# Hist1h2ap, Histone H2A type 1-P in Mus musculus

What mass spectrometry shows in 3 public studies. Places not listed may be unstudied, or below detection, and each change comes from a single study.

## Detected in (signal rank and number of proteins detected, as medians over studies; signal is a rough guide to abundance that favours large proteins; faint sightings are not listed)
- humerus: #33 of 240 (1 study)

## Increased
- Pkp2 conditional knockout vs control — right ventricle of mice — 1.4× (n=5)

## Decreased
- Ba-EVs (periodontitis model) vs control EVs — extracellular vesicles from mouse macrophage cultures — 3.4× (n=3)